== UPF1 – Uncharacterized protein in Cavia porcellus [H0VY86] ==

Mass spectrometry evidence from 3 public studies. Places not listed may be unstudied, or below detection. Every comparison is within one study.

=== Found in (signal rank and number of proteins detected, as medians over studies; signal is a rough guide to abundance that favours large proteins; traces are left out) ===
  retina  no. 350 of 6600 (1 study)
  sclera  no. 420 of 6100 (1 study)
  choroid  no. 550 of 6700 (1 study)
  cochlea  no. 800 of 1300 (1 study)

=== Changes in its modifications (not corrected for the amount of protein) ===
  S1098 phosphorylation (XP_013002977.1): aortic constriction plus isoproterenol heart failure vs sham control [left ventricle free wall of guinea pig hearts]: 1.4x lower (n=4)